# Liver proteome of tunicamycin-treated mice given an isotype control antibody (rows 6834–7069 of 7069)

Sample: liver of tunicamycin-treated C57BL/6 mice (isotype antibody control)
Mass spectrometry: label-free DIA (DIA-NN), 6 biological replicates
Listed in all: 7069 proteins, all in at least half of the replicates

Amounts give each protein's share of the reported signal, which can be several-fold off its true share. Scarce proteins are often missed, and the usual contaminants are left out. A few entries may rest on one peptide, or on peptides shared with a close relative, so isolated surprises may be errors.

6834. Phosphatidylethanolamine N-methyltransferase (Pemt)  2.5 ppm
6835. WD repeat- and FYVE domain-containing protein 4 (Wdfy4)  2.5 ppm
6836. Transmembrane protein 222 (Tmem222)  2.5 ppm
6837. Protein FAM133B (Fam133b)  2.5 ppm
6838. Phosphofurin acidic cluster sorting protein 2 (Pacs2)  2.5 ppm
6839. STAGA complex 65 subunit gamma (Supt7l)  2.5 ppm
6840. Transcription initiation factor TFIID subunit 6 (Taf6)  2.5 ppm
6841. Son of sevenless homolog 2 (Sos2/Sos1)  2.5 ppm
6842. Zinc finger protein 687 (Znf687)  2.5 ppm
6843. 1-phosphatidylinositol 4,5-bisphosphate phosphodiesterase delta-1 (Plcd1)  2.5 ppm
6844. Ubiquitin thioesterase OTUB2 (Otub2)  2.5 ppm
6845. Glucoside xylosyltransferase 1 (Gxylt1)  2.5 ppm
6846. Inositol-trisphosphate 3-kinase C (Itpkc)  2.5 ppm
6847. Receptor-type tyrosine-protein phosphatase delta (Ptprd)  2.5 ppm
6848. Ras-related protein Rab-11A (Rab11a)  2.5 ppm
6849. Diphthine--ammonia ligase (Dph6)  2.5 ppm
6850. PHD finger protein 11 (Phf11)  2.5 ppm
6851. Large neutral amino acids transporter small subunit 1 (Slc7a5)  2.5 ppm
6852. Lysine-specific demethylase 6A (Kdm6a)  2.5 ppm
6853. Phospholipid-transporting ATPase IA (Atp8a1)  2.5 ppm
6854. Mediator of RNA polymerase II transcription subunit 31 (Med31)  2.5 ppm
6855. Syntaxin-2 (Stx2)  2.4 ppm
6856. E3 ubiquitin-protein ligase ZFP91 (Zfp91)  2.4 ppm
6857. Protein bicaudal D homolog 1 (Bicd1/Bicd2)  2.4 ppm
6858. RWD domain-containing protein 2B (Rwdd2b)  2.4 ppm
6859. Zinc finger protein 148 (Znf148)  2.4 ppm
6860. Transmembrane and coiled-coil domain protein 3 (Tmcc3)  2.4 ppm
6861. Ankyrin repeat domain-containing protein 11 (Ankrd11)  2.4 ppm
6862. Histone-lysine N-methyltransferase SETDB1 (Setdb1)  2.4 ppm
6863. Neuropilin-1 (Nrp1)  2.4 ppm
6864. Fatty acyl-CoA reductase 1 (Far1)  2.4 ppm
6865. NAD-dependent protein deacetylase sirtuin-7 (Sirt7)  2.4 ppm
6866. Erythroid differentiation-related factor 1 (Edrf1)  2.4 ppm
6867. Ubiquitin carboxyl-terminal hydrolase 12 (Usp12)  2.4 ppm
6868. Intraflagellar transport protein 27 homolog (Ift27)  2.4 ppm
6869. Centrosomal protein of 85 kDa (Cep85)  2.4 ppm
6870. Cytohesin-2 (Cyth2)  2.4 ppm
6871. Uncharacterized protein C19orf47 homolog (Q8R3Y5)  2.4 ppm
6872. Transmembrane protease serine 6 (Tmprss6)  2.3 ppm
6873. Forkhead box protein O3 (Foxo3)  2.3 ppm
6874. Tyrosine-protein phosphatase non-receptor type 21 (Ptpn21)  2.3 ppm
6875. Microtubule cross-linking factor 1 (Mtcl1)  2.3 ppm
6876. Coiled-coil domain-containing protein 117 (Ccdc117)  2.3 ppm
6877. Ig kappa chain V-III region PC 2154 (P01674)  2.3 ppm
6878. GA-binding protein subunit beta-1 (Gabpb1)  2.3 ppm
6879. E3 ubiquitin-protein ligase RLIM (Rlim)  2.3 ppm
6880. REST corepressor 3 (Rcor3/Rcor1)  2.3 ppm
6881. E3 ubiquitin-protein ligase CBL-B (Cblb)  2.3 ppm
6882. Transcription factor Sp2 (Sp2)  2.3 ppm
6883. Heparanase (Hpse)  2.3 ppm
6884. Serine/threonine-protein kinase 11-interacting protein (Stk11ip)  2.3 ppm
6885. WD repeat-containing protein 19 (Wdr19)  2.3 ppm
6886. Complement component C1q receptor (Cd93)  2.3 ppm
6887. Mitogen-activated protein kinase kinase kinase 7 (Map3k7)  2.3 ppm
6888. Transmembrane protein 87B (Tmem87b)  2.3 ppm
6889. Zinc finger protein 385A (Znf385a)  2.2 ppm
6890. Triple functional domain protein (Trio)  2.2 ppm
6891. Cadherin-11 (Cdh11)  2.2 ppm
6892. Metalloproteinase inhibitor 3 (Timp3)  2.2 ppm
6893. Palmitoyltransferase ZDHHC13 (Zdhhc13)  2.2 ppm
6894. Kinesin-like protein KIFC1 (Kifc1)  2.2 ppm
6895. Guided entry of tail-anchored proteins factor CAMLG (Camlg)  2.2 ppm
6896. Ig heavy chain V region 3-6 (Ighv3-6)  2.2 ppm
6897. CLK4-associating serine/arginine rich protein (Clasrp)  2.2 ppm
6898. Laminin subunit alpha-4 (Lama4)  2.2 ppm
6899. Calcium/calmodulin-dependent protein kinase kinase 2 (Camkk2)  2.2 ppm
6900. Mediator of RNA polymerase II transcription subunit 6 (Med6)  2.2 ppm
6901. Ig heavy chain V regions TEPC 15/S107/HPCM1/HPCM2/HPCM3 (P01787)  2.2 ppm
6902. Interferon-induced transmembrane protein 1 (Ifitm1)  2.2 ppm
6903. Glypican-4 (Gpc4)  2.1 ppm
6904. Filamin A-interacting protein 1-like (Filip1l)  2.1 ppm
6905. Cytoplasmic dynein 2 intermediate chain 2 (Dync2i2)  2.1 ppm
6906. Sodium bicarbonate cotransporter 3 (Slc4a7)  2.1 ppm
6907. DNA polymerase lambda (Poll)  2.1 ppm
6908. DNA-directed RNA polymerase I subunit RPA12 (Polr1h)  2.1 ppm
6909. Programmed cell death protein 2-like (Pdcd2l)  2.1 ppm
6910. Recombining binding protein suppressor of hairless (Rbpj)  2.1 ppm
6911. BLOC-1-related complex subunit 8 (Borcs8)  2.1 ppm
6912. DNA-3-methyladenine glycosylase (Mpg)  2 ppm
6913. Cdc42 effector protein 2 (Cdc42ep2)  2 ppm
6914. Zinc finger protein 346 (Znf346)  2 ppm
6915. Docking protein 2 (Dok2)  2 ppm
6916. DCN1-like protein 5 (Dcun1d5)  2 ppm
6917. Activated CDC42 kinase 1 (Tnk2)  2 ppm
6918. Integrin beta-1-binding protein 1 (Itgb1bp1)  2 ppm
6919. Interferon regulatory factor 5 (Irf5)  2 ppm
6920. Trafficking protein particle complex subunit 6A (Trappc6a)  2 ppm
6921. Actin-related protein 6 (Actr6)  2 ppm
6922. Oxidized purine nucleoside triphosphate hydrolase (Nudt1)  2 ppm
6923. Oxysterol-binding protein-related protein 3 (Osbpl3)  2 ppm
6924. WD repeat, SAM and U-box domain-containing protein 1 (Wdsub1)  1.9 ppm
6925. Testis-specific Y-encoded-like protein 4 (Tspyl4)  1.9 ppm
6926. TGF-beta-activated kinase 1 and MAP3K7-binding protein 3 (Tab3)  1.9 ppm
6927. G patch domain-containing protein 4 (Gpatch4)  1.9 ppm
6928. Steroid hormone receptor ERR1 (Esrra)  1.9 ppm
6929. Zinc finger FYVE domain-containing protein 26 (Zfyve26)  1.9 ppm
6930. Ras-related protein Rab-28 (Rab28)  1.9 ppm
6931. Exostosin-2 (Ext2)  1.9 ppm
6932. Microtubule-associated serine/threonine-protein kinase 2 (Mast2)  1.9 ppm
6933. Fibroblast growth factor receptor 1 (Fgfr1/Fgfr2/Fgfr4/…)  1.9 ppm
6934. Homeobox-containing protein 1 (Hmbox1)  1.9 ppm
6935. HIG1 domain family member 1A, mitochondrial (Higd1a)  1.9 ppm
6936. Solute carrier family 12 member 5 (Slc12a5/Slc12a4)  1.9 ppm
6937. Transcription intermediary factor 1-alpha (Trim24)  1.9 ppm
6938. Secretory carrier-associated membrane protein 5 (Scamp5)  1.9 ppm
6939. Actin-binding LIM protein 3 (Ablim3)  1.8 ppm
6940. 5'(3')-deoxyribonucleotidase, mitochondrial (Nt5m)  1.8 ppm
6941. Cas scaffolding protein family member 4 (Cass4)  1.8 ppm
6942. DDB1- and CUL4-associated factor 10 (Dcaf10)  1.8 ppm
6943. Uncharacterized protein C15orf61 homolog (Q0VG49)  1.8 ppm
6944. Histone lysine demethylase PHF8 (Phf8)  1.8 ppm
6945. Androgen-induced gene 1 protein (Aig1)  1.8 ppm
6946. Biogenesis of lysosome-related organelles complex 1 subunit 6 (Bloc1s6)  1.8 ppm
6947. BLOC-3 complex member HPS4 (Hps4)  1.8 ppm
6948. Mitochondrial genome maintenance exonuclease 1 (Mgme1)  1.8 ppm
6949. Ferredoxin-fold anticodon-binding domain-containing protein 1 homolog (Fdxacb1)  1.7 ppm
6950. RING1 and YY1-binding protein (Rybp)  1.7 ppm
6951. Protein phosphatase 1 regulatory subunit 1B (Ppp1r1b)  1.7 ppm
6952. INO80 complex subunit C (Ino80c)  1.7 ppm
6953. Exocyst complex component 6B (Exoc6b/Exoc6)  1.7 ppm
6954. Melanoregulin (Mreg)  1.7 ppm
6955. Urea transporter 1 (Slc14a1)  1.7 ppm
6956. Sodium channel modifier 1 (Scnm1)  1.7 ppm
6957. Plakophilin-1 (Pkp1)  1.7 ppm
6958. Fibulin-2 (Fbln2)  1.7 ppm
6959. 52 kDa repressor of the inhibitor of the protein kinase (Thap12)  1.6 ppm
6960. Protein Daple (Ccdc88c)  1.6 ppm
6961. Tonsoku-like protein (Tonsl)  1.6 ppm
6962. Serine/threonine-protein kinase LMTK2 (Lmtk2)  1.6 ppm
6963. H-2 class I histocompatibility antigen, D-37 alpha chain (H2-T23)  1.6 ppm
6964. Nuclear receptor coactivator 6 (Ncoa6)  1.6 ppm
6965. Vasoactive intestinal polypeptide receptor 1 (Vipr1)  1.6 ppm
6966. MTRF1L release factor glutamine methyltransferase (Hemk1)  1.6 ppm
6967. GRAM domain-containing protein 4 (Gramd4)  1.6 ppm
6968. TGF-beta receptor type-1 (Tgfbr1)  1.6 ppm
6969. Cyclin-T2 (Ccnt2/Ccnt1)  1.6 ppm
6970. Guanosine-3',5'-bis(diphosphate) 3'-pyrophosphohydrolase MESH1 (Hddc3)  1.6 ppm
6971. Rho guanine nucleotide exchange factor TIAM2 (Tiam2)  1.5 ppm
6972. Zinc finger protein 106 (Znf106)  1.5 ppm
6973. Transcription factor SOX-15 (Sox15)  1.5 ppm
6974. Insulin-like growth factor-binding protein 1 (Igfbp1)  1.5 ppm
6975. Parvalbumin alpha (Pvalb)  1.5 ppm
6976. Krueppel-like factor 12 (Klf12/Znf48/Klf3/…)  1.5 ppm
6977. Battenin (Cln3)  1.5 ppm
6978. Protein phosphatase 1 regulatory subunit 37 (Ppp1r37)  1.5 ppm
6979. TBC1 domain family member 12 (Tbc1d12)  1.5 ppm
6980. Rho GTPase-activating protein 29 (Arhgap29)  1.5 ppm
6981. Winged helix repair factor 1 (Whr1)  1.5 ppm
6982. Integrator complex subunit 15 (Ints15)  1.5 ppm
6983. TELO2-interacting protein 2 (Tti2)  1.5 ppm
6984. SH2 domain-containing protein 4A (Sh2d4a)  1.4 ppm
6985. SH3 domain-binding protein 5-like (Sh3bp5l)  1.4 ppm
6986. Tumor necrosis factor alpha-induced protein 2 (Tnfaip2)  1.4 ppm
6987. DNA repair endonuclease XPF (Ercc4)  1.4 ppm
6988. Rho guanine nucleotide exchange factor 19 (Arhgef19)  1.4 ppm
6989. Ligand of Numb protein X 2 (Lnx2)  1.4 ppm
6990. Non-homologous end-joining factor 1 (Nhej1)  1.4 ppm
6991. Inter-alpha-trypsin inhibitor heavy chain H5 (Itih5)  1.4 ppm
6992. Collagen alpha-2(VI) chain (Col6a2)  1.4 ppm
6993. Protein SLFN14 (Slfn14)  1.4 ppm
6994. Endomucin (Emcn)  1.4 ppm
6995. RILP-like protein 1 (Rilpl1)  1.4 ppm
6996. Cyclic AMP-dependent transcription factor ATF-7 (Atf7)  1.4 ppm
6997. Centrosomal protein of 63 kDa (Cep63)  1.4 ppm
6998. Ig kappa chain V-III region PC 7043 (P01665)  1.3 ppm
6999. Neurogenic locus notch homolog protein 1 (Notch1/Notch3)  1.3 ppm
7000. Fibroblast growth factor receptor substrate 2 (Frs2)  1.3 ppm
7001. Calpain-15 (Capn15)  1.3 ppm
7002. Tyrosine-protein kinase ABL1 (Abl1)  1.3 ppm
7003. Putative E3 ubiquitin-protein ligase UBR7 (Ubr7)  1.3 ppm
7004. Protein-lysine N-methyltransferase SMYD4 (Smyd4)  1.3 ppm
7005. Ubiquitin carboxyl-terminal hydrolase BAP1 (Bap1)  1.3 ppm
7006. 5'-3' DNA helicase ZGRF1 (Zgrf1)  1.3 ppm
7007. Iduronate 2-sulfatase (Ids)  1.3 ppm
7008. Lipopolysaccharide-binding protein (Lbp)  1.3 ppm
7009. Choline transporter-like protein 3 (Slc44a3)  1.3 ppm
7010. Synaptotagmin-like protein 4 (Sytl4)  1.3 ppm
7011. Nuclear nucleic acid-binding protein C1D (C1d)  1.3 ppm
7012. RNA-binding protein 4B (Rbm4b)  1.3 ppm
7013. CTD small phosphatase-like protein 2 (Ctdspl2)  1.3 ppm
7014. Protein arginine N-methyltransferase 6 (Prmt6)  1.3 ppm
7015. ATP-dependent RNA helicase homolog DQX1 (Dqx1)  1.2 ppm
7016. DNA-binding protein Rfx5 (Rfx5)  1.2 ppm
7017. Cyclic AMP-dependent transcription factor ATF-6 alpha (Atf6)  1.2 ppm
7018. Segment polarity protein dishevelled homolog DVL-2 (Dvl2/Dvl3)  1.2 ppm
7019. RING finger protein unkempt homolog (Unk)  1.2 ppm
7020. Serine/threonine-protein kinase Nek1 (Nek1)  1.2 ppm
7021. Immunoglobulin heavy variable 1-84 (Ighv1-84)  1.2 ppm
7022. Thyroid transcription factor 1-associated protein 26 (Ccdc59)  1.2 ppm
7023. Semaphorin-4B (Sema4b)  1.2 ppm
7024. Abasic site processing protein HMCES (Hmces)  1.2 ppm
7025. Serine incorporator 3 (Serinc3)  1.1 ppm
7026. Rho guanine nucleotide exchange factor 37 (Arhgef37)  1.1 ppm
7027. Transmembrane protein 161B (Tmem161b)  1.1 ppm
7028. Rho GTPase-activating protein 7 (Dlc1)  1.1 ppm
7029. Segment polarity protein dishevelled homolog DVL-1 (Dvl1)  1.1 ppm
7030. Nuclear exosome regulator NRDE2 (Nrde2)  1.1 ppm
7031. Estrogen receptor (Esr1)  1.1 ppm
7032. FMR1-interacting protein NUFIP1 (Nufip1)  1 ppm
7033. Mediator of RNA polymerase II transcription subunit 28 (Med28)  1 ppm
7034. Leucine-rich melanocyte differentiation-associated protein (Lrmda)  1 ppm
7035. Glutamine and serine-rich protein 1 (Qser1)  1 ppm
7036. Solute carrier family 25 member 47 (Slc25a47)  1 ppm
7037. Ankyrin repeat domain-containing protein SOWAHB (Sowahb)  0.99 ppm
7038. G protein-coupled receptor kinase 4 (Grk4/Grk6)  0.96 ppm
7039. Zinc finger CCHC domain-containing protein 7 (Zcchc7)  0.91 ppm
7040. Transient receptor potential cation channel subfamily M member 7 (Trpm7)  0.9 ppm
7041. FYN-binding protein 2 (Fyb2)  0.87 ppm
7042. Transcription termination factor 2, mitochondrial (Mterf2)  0.87 ppm
7043. Sphingomyelin phosphodiesterase 3 (Smpd3)  0.87 ppm
7044. Serine/threonine-protein kinase TAO2 (Taok2)  0.85 ppm
7045. Paired immunoglobulin-like receptor B (Pirb)  0.85 ppm
7046. EF-hand calcium-binding domain-containing protein 7 (Efcab7)  0.84 ppm
7047. Protein O-linked-mannose beta-1,2-N-acetylglucosaminyltransferase 1 (Pomgnt1)  0.82 ppm
7048. Neurotrimin (Ntm)  0.82 ppm
7049. G patch domain-containing protein 2 (Gpatch2)  0.82 ppm
7050. RNA-binding E3 ubiquitin-protein ligase MEX3C (Mex3c)  0.8 ppm
7051. Thiosulfate sulfurtransferase/rhodanese-like domain-containing protein 2 (Tstd2)  0.79 ppm
7052. Pyrin and HIN domain-containing protein 1 (Pyhin1)  0.79 ppm
7053. Sodium/hydrogen exchanger 9 (Slc9a9)  0.77 ppm
7054. Prostate tumor-overexpressed gene 1 protein homolog (Ptov1)  0.76 ppm
7055. Paired box protein Pax-2 (Pax2)  0.75 ppm
7056. Intraflagellar transport protein 122 homolog (Ift122)  0.75 ppm
7057. Serine/threonine-protein kinase 17B (Stk17b)  0.74 ppm
7058. Latent-transforming growth factor beta-binding protein 1 (Ltbp1)  0.68 ppm
7059. RELT-like protein 1 (Rell1)  0.61 ppm
7060. RNA-binding protein 12B-A (Rbm12b1)  0.61 ppm
7061. Alpha-1,6-mannosylglycoprotein 6-beta-N-acetylglucosaminyltransferase A (Mgat5)  0.59 ppm
7062. E3 ubiquitin-protein ligase COP1 (Cop1)  0.54 ppm
7063. Interferon alpha-inducible protein 27-like protein 2B (Ifi27l2b)  0.51 ppm
7064. Solute carrier family 22 member 4 (Slc22a4)  0.44 ppm
7065. Chymotrypsin-like elastase family member 1 (Cela1)  0.43 ppm
7066. Transcription factor MafG (Mafg)  0.39 ppm
7067. HMG box-containing protein 1 (Hbp1)  0.39 ppm
7068. Inhibitor of growth protein 1 (Ing1)  0.39 ppm
7069. Dual specificity testis-specific protein kinase 2 (Tesk2)  0.19 ppm